Metabolites in Fh1-floxed mouse kidney epithelial cells expressing Cas9

Mouse kidney epithelial cells carrying floxed but intact Fh1 alleles and expressing Cas9 were grown in high-glucose medium with serum, then extracted in cold methanol/acetonitrile/water and profiled by HILIC LC-MS. Fh1 encodes fumarate hydratase, the TCA-cycle enzyme that converts fumarate to malate, so these cells serve as the enzyme-competent reference.

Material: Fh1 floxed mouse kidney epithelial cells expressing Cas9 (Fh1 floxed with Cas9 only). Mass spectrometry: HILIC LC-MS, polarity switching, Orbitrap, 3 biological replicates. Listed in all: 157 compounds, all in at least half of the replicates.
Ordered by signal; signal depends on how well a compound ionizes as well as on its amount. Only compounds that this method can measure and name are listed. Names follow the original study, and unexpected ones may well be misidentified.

Phosphocholine
Creatine
Glycerophosphocholine
Proline
Phenylalanine
Leucine
Glutamine
Isoleucine
Pyroglutamic acid
Betaine
Glutamic acid
Tyrosine
Taurine
Methionine
Glutathione
Threonine
Valine
Lactic acid
Histidine
Arginine
Citric acid
Malic acid
Aspartic acid
Gluconic acid
Carnitine
Creatinine
Tryptophan
Alanine
N-Acetylserine
ATP
Phosphocreatine
CAR 2:0
Choline
UDP-N-acetylglucosamine
CAR 4:0
Pantothenic acid
Inositol
Lysine
5'-Methylthioadenosine
4-Hydroxyproline
UDP-glucose
S-Adenosylmethionine
UTP
CAR 3:0
Glucose
Deoxycarnitine
beta-Alanine
2-Oxoglutaric acid
NAD+
Serine
Ophthalmic acid
2-Phosphoglyceric acid or 3-Phosphoglyceric acid
Succinic acid
Pyruvic acid
N-Acetylhistidine
Fumaric acid
Dihydroxyacetone phosphate
Glycerophosphoethanolamine
ADP
UDP
Fructose bisphosphate
Glycerol 3-phosphate
4-Methyl-2-oxopentanoic acid
N-Acetylaspartic acid
CTP
2-Hydroxyglutaric acid
Xanthine
Pyridoxine
Glucose 6-phosphate
CAR 5:0
Glycine
gamma-Glutamylproline
Dimethylarginine
Glyceraldehyde 3-phosphate
Aconitic acid
N6,N6,N6-Trimethyllysine
GTP
Pentose phosphate
Fructose 6-phosphate
AMP
N-Acetylglutamic acid
NADH
Orotidine
Asparagine
Uric acid
Hypotaurine
Cyclic ADP-ribose
Citrulline
N-Acetylneuraminic acid
Glutathione disulfide
Orotic acid
4-Hydroxyphenyllactic acid
Dihydroorotic acid
Cystathionine
GDP
CDP
UMP
Carnosine
Phosphoserine
CMP-N-acetylneuraminic acid
Glycylglycine
Cysteinylglycine
Homoarginine
Sedoheptulose 7-phosphate
dTTP
2-Oxoisovaleric acid
6-Phosphogluconic acid
Phosphoenolpyruvic acid
Ornithine
Cytosine
Cytidine
Kynurenine
Adenosine
Sarcosine
N-Carbamoylaspartic acid
Guanidoacetic acid
Acetyl-CoA
S-Adenosylhomocysteine
N-Acetylhexosamine phosphate
gamma-Glutamylcysteine
NADPH
CDP-choline
gamma-Glutamylglutamic acid
4-Hydroxyphenylpyruvic acid
Glucuronic acid
CAR 14:1
N-Acetylaspartylglutamic acid
Argininosuccinic acid
Coenzyme A
CMP
CAR 6:0
N-Acetylarginine
GDP-fucose
NADP+
Homocitrulline
dCTP
GMP
FAD
Uridine
GDP-glucose
CAR 16:0
Inosine
Guanosine
ADP-ribose
IMP
Xanthosine
cAMP
Cysteic acid
CAR 16:1
Homocysteine
CAR 14:0
S-Succinylglutathione
dTMP
SAICAR
S-(2-Succinyl)cysteine
Adenylosuccinic acid
Succinyladenosine

Phosphocholine, creatine and glycerophosphocholine lead the list, followed by free amino acids such as proline, phenylalanine and the branched-chain amino acids. Fumaric acid ranks low in these Fh1-intact cells, and the succinated adducts that form when fumarate accumulates sit near the bottom.